== Proteome of primary mouse T cells from the fed state at day 0 (rows 1–271 of 1627) ==

Primary T cells were taken from mice to study how nutrient availability after a meal shapes T cell fate and immunity. This sample is the fed condition at the day 0 time point of the study's time course. Proteins were digested and measured by label-free mass spectrometry.

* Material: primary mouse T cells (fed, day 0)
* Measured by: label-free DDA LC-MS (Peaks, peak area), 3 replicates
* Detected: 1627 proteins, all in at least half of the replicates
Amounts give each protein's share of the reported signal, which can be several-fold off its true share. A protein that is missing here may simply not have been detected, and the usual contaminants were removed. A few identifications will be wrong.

gene,protein,abundance (%)
H4c1,Histone H4,25
H3c1,Histone H3.1,10
H2bc7,Histone H2B type 1-F/J/L,3.4
H1-2,Histone H1.2,2.7
H1-3,Histone H1.3,1.9
H1-5,Histone H1.5,1.9
H1-4,Histone H1.4,1.6
Ubc,Polyubiquitin-C,1.1
Gapdh,Glyceraldehyde-3-phosphate dehydrogenase,1
Myh9,Myosin-9,1
Pfn1,Profilin-1,1
Cfl1,Cofilin-1,0.95
Coro1a,Coronin-1A,0.82
Ppia,Peptidyl-prolyl cis-trans isomerase A,0.81
H1-1,Histone H1.1,0.69
Eno1,Alpha-enolase,0.68
Vim,Vimentin,0.66
Actb,"Actin, cytoplasmic 1",0.66
Lcp1,Plastin-2,0.63
Lmnb1,Lamin-B1,0.62
Ywhaz,14-3-3 protein zeta/delta,0.6
Hspa8,Heat shock cognate 71 kDa protein,0.59
Arhgdib,Rho GDP-dissociation inhibitor 2,0.57
Atp5f1b,"ATP synthase F(1) complex catalytic subunit beta, mitochondrial",0.56
Hsp90ab1,Heat shock protein HSP 90-beta,0.47
Atp5f1a,"ATP synthase F(1) complex subunit alpha, mitochondrial",0.45
Anxa6,Annexin A6,0.44
Eef1a1,Elongation factor 1-alpha 1,0.41
Flna,Filamin-A,0.39
Msn,Moesin,0.39
Rps3,Small ribosomal subunit protein uS3,0.39
Ncl,Nucleolin,0.38
Hnrnpk,Heterogeneous nuclear ribonucleoprotein K,0.38
Cap1,Adenylyl cyclase-associated protein 1,0.38
Tkt,Transketolase,0.36
Macroh2a1,Core histone macro-H2A.1,0.36
Mdh1,"Malate dehydrogenase, cytoplasmic",0.36
Hnrnpa2b1,Heterogeneous nuclear ribonucleoproteins A2/B1,0.34
Hnrnpf,Heterogeneous nuclear ribonucleoprotein F,0.32
Ptma,Prothymosin alpha,0.31
Ldha,L-lactate dehydrogenase A chain,0.31
Hnrnpa3,Heterogeneous nuclear ribonucleoprotein A3,0.3
Cotl1,Coactosin-like protein,0.3
Ran,GTP-binding nuclear protein Ran,0.29
Hmgb1,High mobility group protein B1,0.29
Arhgdia,Rho GDP-dissociation inhibitor 1,0.29
Hnrnpu,Heterogeneous nuclear ribonucleoprotein U,0.27
Pkm,Pyruvate kinase PKM,0.26
Cfl2,Cofilin-2,0.25
Hnrnpm,Heterogeneous nuclear ribonucleoprotein M,0.24
Prdx1,Peroxiredoxin-1,0.24
Lsp1,Lymphocyte-specific protein 1,0.24
Psme1,Proteasome activator complex subunit 1,0.22
Hmgb2,High mobility group protein B2,0.22
Tln1,Talin-1,0.22
Hspd1,"60 kDa heat shock protein, mitochondrial",0.21
Mdh2,"Malate dehydrogenase, mitochondrial",0.21
Pdia3,Protein disulfide-isomerase A3,0.21
Slc25a5,ADP/ATP translocase 2,0.21
Npm1,Nucleophosmin,0.21
Eef2,Elongation factor 2,0.21
Tagln2,Transgelin-2,0.21
Rplp2,Large ribosomal subunit protein P2,0.2
Akr1b1,Aldo-keto reductase family 1 member B1,0.2
H2aj,Histone H2A.J,0.19
Rasl2-9,"GTP-binding nuclear protein Ran, testis-specific isoform",0.17
Uba1,Ubiquitin-like modifier-activating enzyme 1,0.17
Rpsa,Small ribosomal subunit protein uS2,0.16
Lbr,Delta(14)-sterol reductase LBR,0.16
Rps3a,Small ribosomal subunit protein eS1,0.15
Pgk1,Phosphoglycerate kinase 1,0.15
Aldoa,Fructose-bisphosphate aldolase A,0.15
Clic1,Chloride intracellular channel protein 1,0.15
Tmsb4x,Thymosin beta-4,0.15
Actn1,Alpha-actinin-1,0.14
Hsp90aa1,Heat shock protein HSP 90-alpha,0.14
Hspe1,"10 kDa heat shock protein, mitochondrial",0.14
Gapdhs,"Glyceraldehyde-3-phosphate dehydrogenase, testis-specific",0.14
Fbl,rRNA 2'-O-methyltransferase fibrillarin,0.13
Samhd1,Deoxynucleoside triphosphate triphosphohydrolase SAMHD1,0.13
Rps12,Small ribosomal subunit protein eS12,0.13
Rps16,Small ribosomal subunit protein uS9,0.13
Rpl7a,Large ribosomal subunit protein eL8,0.13
H2az2,Histone H2A.V,0.13
Wdr1,WD repeat-containing protein 1,0.13
Hnrnpc,Heterogeneous nuclear ribonucleoproteins C1/C2,0.13
Gimap4,GTPase IMAP family member 4,0.12
Psme2,Proteasome activator complex subunit 2,0.12
Sumo3,Small ubiquitin-related modifier 3,0.12
Ahcy,Adenosylhomocysteinase,0.12
Trim28,Transcription intermediary factor 1-beta,0.12
Anxa5,Annexin A5,0.12
Ptbp1,Polypyrimidine tract-binding protein 1,0.12
Rack1,Small ribosomal subunit protein RACK1,0.11
Rps8,Small ribosomal subunit protein eS8,0.11
Rps18,Small ribosomal subunit protein uS13,0.11
Ywhab,14-3-3 protein beta/alpha,0.11
Set,Protein SET,0.11
Tpm3,Tropomyosin alpha-3 chain,0.11
Arpc4,Actin-related protein 2/3 complex subunit 4,0.11
Hnrnpd,Heterogeneous nuclear ribonucleoprotein D0,0.11
Rplp0,Large ribosomal subunit protein uL10,0.11
Hspa5,Endoplasmic reticulum chaperone BiP,0.11
Actr3,Actin-related protein 3,0.11
Taldo1,Transaldolase,0.1
Ywhae,14-3-3 protein epsilon,0.1
Rps14,Small ribosomal subunit protein uS11,0.1
Sod1,Superoxide dismutase [Cu-Zn],0.1
Lta4h,Leukotriene A-4 hydrolase,0.1
Rpl6,Large ribosomal subunit protein eL6,0.1
Pls3,Plastin-3,0.1
Aco2,"Aconitate hydratase, mitochondrial",0.1
Pyhin1,Pyrin and HIN domain-containing protein 1,0.099
Nop56,Nucleolar protein 56,0.099
Atic,Bifunctional purine biosynthesis protein ATIC,0.098
Calr,Calreticulin,0.097
Thy1,Thy-1 membrane glycoprotein,0.096
Actg1,"Actin, cytoplasmic 2",0.095
Rps2,Small ribosomal subunit protein uS5,0.094
Hist2h2aa1,Histone H2A type 2-A,0.094
Srsf2,Serine/arginine-rich splicing factor 2,0.091
Rpl13,Large ribosomal subunit protein eL13,0.091
Rps13,Small ribosomal subunit protein uS15,0.09
Ptprc,Receptor-type tyrosine-protein phosphatase C,0.09
Rps4x,Small ribosomal subunit protein eS4,0.09
Eef1g,Elongation factor 1-gamma,0.09
Il16,Pro-interleukin-16,0.089
Rps5,Small ribosomal subunit protein uS7,0.089
Rpl13a,Large ribosomal subunit protein uL13,0.088
Actr2,Actin-related protein 2,0.088
Cbx3,Chromobox protein homolog 3,0.087
Tubb5,Tubulin beta-5 chain,0.087
Vcp,Transitional endoplasmic reticulum ATPase,0.087
Rps21,Small ribosomal subunit protein eS21,0.086
H2bu2,H2B.U histone 2,0.086
Iqgap1,Ras GTPase-activating-like protein IQGAP1,0.085
Tcp1,T-complex protein 1 subunit alpha,0.085
Cct2,T-complex protein 1 subunit beta,0.085
Glud1,"Glutamate dehydrogenase 1, mitochondrial",0.085
Tcof1,Treacle protein,0.084
Sub1,Activated RNA polymerase II transcriptional coactivator p15,0.084
Acaa2,"3-ketoacyl-CoA thiolase, mitochondrial",0.084
Ddx21,Nucleolar RNA helicase 2,0.082
Arpc2,Actin-related protein 2/3 complex subunit 2,0.082
Rpl27,Large ribosomal subunit protein eL27,0.081
Ptpn6,Tyrosine-protein phosphatase non-receptor type 6,0.081
Hspa9,"Stress-70 protein, mitochondrial",0.08
Cct8,T-complex protein 1 subunit theta,0.079
Rps25,Small ribosomal subunit protein eS25,0.079
Rps7,Small ribosomal subunit protein eS7,0.079
Capza1,F-actin-capping protein subunit alpha-1,0.078
Rpl8,Large ribosomal subunit protein uL2,0.077
Rpl18,Large ribosomal subunit protein eL18,0.077
Rpl10a,Large ribosomal subunit protein uL1,0.076
Hadha,"Trifunctional enzyme subunit alpha, mitochondrial",0.074
Sptan1,"Spectrin alpha chain, non-erythrocytic 1",0.073
Sfpq,"Splicing factor, proline- and glutamine-rich",0.073
Atp5f1c,"ATP synthase F(1) complex subunit gamma, mitochondrial",0.073
Arhgef1,Rho guanine nucleotide exchange factor 1,0.073
Eif4a1,Eukaryotic initiation factor 4A-I,0.072
Eif4a3,Eukaryotic initiation factor 4A-III,0.072
P4hb,Protein disulfide-isomerase,0.072
Rps9,Small ribosomal subunit protein uS4,0.072
Vdac1,Non-selective voltage-gated ion channel VDAC1,0.071
Pa2g4,Proliferation-associated protein 2G4,0.071
Park7,Parkinson disease protein 7 homolog,0.071
Hp1bp3,Heterochromatin protein 1-binding protein 3,0.07
Cct4,T-complex protein 1 subunit delta,0.07
Cs,"Citrate synthase, mitochondrial",0.07
Khsrp,Far upstream element-binding protein 2,0.069
Actn4,Alpha-actinin-4,0.068
Hsp90b1,Endoplasmin,0.068
Pcbp1,Poly(rC)-binding protein 1,0.068
Srsf1,Serine/arginine-rich splicing factor 1,0.068
Dpysl2,Dihydropyrimidinase-related protein 2,0.067
Cltc,Clathrin heavy chain 1,0.066
Sptbn1,"Spectrin beta chain, non-erythrocytic 1",0.066
Nop58,Nucleolar protein 58,0.066
Rpl22,Large ribosomal subunit protein eL22,0.066
Rpl12,Large ribosomal subunit protein uL11,0.066
Vdac2,Non-selective voltage-gated ion channel VDAC2,0.065
Alyref,THO complex subunit 4,0.064
Capzb,F-actin-capping protein subunit beta,0.064
Sarnp,SAP domain-containing ribonucleoprotein,0.063
Hcls1,Hematopoietic lineage cell-specific protein,0.063
Cct3,T-complex protein 1 subunit gamma,0.063
Arpc1b,Actin-related protein 2/3 complex subunit 1B,0.063
Rps11,Small ribosomal subunit protein uS17,0.062
Rpl14,Large ribosomal subunit protein eL14,0.062
Sf3b3,Splicing factor 3B subunit 3,0.062
Stat1,Signal transducer and activator of transcription 1,0.062
Alyref2,Aly/REF export factor 2,0.061
Esyt1,Extended synaptotagmin-1,0.061
Ddx39b,Spliceosome RNA helicase Ddx39b,0.061
Cox4i1,"Cytochrome c oxidase subunit 4 isoform 1, mitochondrial",0.06
Fubp1,Far upstream element-binding protein 1,0.06
Eef1d,Elongation factor 1-delta,0.06
Numa1,Nuclear mitotic apparatus protein 1,0.059
Nherf1,Na(+)/H(+) exchange regulatory cofactor NHE-RF1,0.059
Cnn2,Calponin-2,0.058
Stip1,Stress-induced-phosphoprotein 1,0.058
Phb1,Prohibitin 1,0.058
Rpl7,Large ribosomal subunit protein uL30,0.058
Rpl3,Large ribosomal subunit protein uL3,0.058
Pebp1,Phosphatidylethanolamine-binding protein 1,0.057
Rac2,Ras-related C3 botulinum toxin substrate 2,0.057
Macroh2a2,Core histone macro-H2A.2,0.057
Rpl11,Large ribosomal subunit protein uL5,0.057
Slc25a3,Solute carrier family 25 member 3,0.056
Myl6,Myosin light polypeptide 6,0.056
Lman2,Vesicular integral-membrane protein VIP36,0.056
Prdx6,Peroxiredoxin-6,0.056
Pdcd6ip,Programmed cell death 6-interacting protein,0.055
Eno2,Gamma-enolase,0.055
Sh3bgrl3,SH3 domain-binding glutamic acid-rich-like protein 3,0.055
Got2,"Aspartate aminotransferase, mitochondrial",0.055
Dars1,"Aspartate--tRNA ligase, cytoplasmic",0.055
Rpl23,Large ribosomal subunit protein uL14,0.055
Rpl17,Large ribosomal subunit protein uL22,0.055
Uqcrfs1,"Cytochrome b-c1 complex subunit Rieske, mitochondrial",0.055
Prdx4,Peroxiredoxin-4,0.054
Tufm,"Elongation factor Tu, mitochondrial",0.054
Psma7,Proteasome subunit alpha type-7,0.054
Lasp1,LIM and SH3 domain protein 1,0.053
Rps26,Small ribosomal subunit protein eS26,0.053
Ddx5,Probable ATP-dependent RNA helicase DDX5,0.053
Atp5po,"ATP synthase peripheral stalk subunit OSCP, mitochondrial",0.052
Cct7,T-complex protein 1 subunit eta,0.052
Ldhc,L-lactate dehydrogenase C chain,0.052
Snrpa,U1 small nuclear ribonucleoprotein A,0.051
Snu13,NHP2-like protein 1,0.051
Uqcrc2,"Cytochrome b-c1 complex subunit 2, mitochondrial",0.051
Hspa4,Heat shock 70 kDa protein 4,0.051
Kpnb1,Importin subunit beta-1,0.051
Fermt3,Fermitin family homolog 3,0.05
Gstp1,Glutathione S-transferase P 1,0.05
Phb2,Prohibitin-2,0.05
Dhx9,ATP-dependent RNA helicase A,0.05
Mybbp1a,Myb-binding protein 1A,0.05
Cct6a,T-complex protein 1 subunit zeta,0.05
Rcc2,Protein RCC2,0.05
Tmsb10,Thymosin beta-10,0.049
Fbll1,RNA 2'-O-methyltransferase FBLL1,0.049
Rpl23a,Large ribosomal subunit protein uL23,0.049
Sh3kbp1,SH3 domain-containing kinase-binding protein 1,0.048
Rps19,Small ribosomal subunit protein eS19,0.048
Sp100,Nuclear autoantigen Sp-100,0.048
Rbmxl1,"RNA binding motif protein, X-linked-like-1",0.048
Rbmx,"RNA-binding motif protein, X chromosome",0.047
Acat1,"Acetyl-CoA acetyltransferase, mitochondrial",0.047
Tardbp,TAR DNA-binding protein 43,0.047
Hnrnpa1,Heterogeneous nuclear ribonucleoprotein A1,0.047
Rps20,Small ribosomal subunit protein uS10,0.047
Anp32b,Acidic leucine-rich nuclear phosphoprotein 32 family member B,0.046
Sri,Sorcin,0.046
Hmgn2,Non-histone chromosomal protein HMG-17,0.046
Ddx17,Probable ATP-dependent RNA helicase DDX17,0.046
Ywhaq,14-3-3 protein theta,0.046
Dkc1,H/ACA ribonucleoprotein complex subunit DKC1,0.046
Psma3,Proteasome subunit alpha type-3,0.046
Hnrnpl,Heterogeneous nuclear ribonucleoprotein L,0.046
Elavl1,ELAV-like protein 1,0.046
Rbm14,RNA-binding protein 14,0.045
Bin2,Bridging integrator 2,0.045
Slc25a4,ADP/ATP translocase 1,0.045
Ezr,Ezrin,0.045
Cox6c,Cytochrome c oxidase subunit 6C,0.044
Rpl4,Large ribosomal subunit protein uL4,0.044
Pdlim1,PDZ and LIM domain protein 1,0.043
Naca,Nascent polypeptide-associated complex subunit alpha,0.043
Ewsr1,RNA-binding protein EWS,0.043

Core and linker histones head the list, as expected for small lymphocytes with a large nucleus and little cytoplasm. Leukocyte-restricted cytoskeletal regulators such as coronin-1A, plastin-2 and Rho GDP-dissociation inhibitor 2 rank among the most abundant proteins, alongside glycolytic enzymes like GAPDH, alpha-enolase and lactate dehydrogenase A.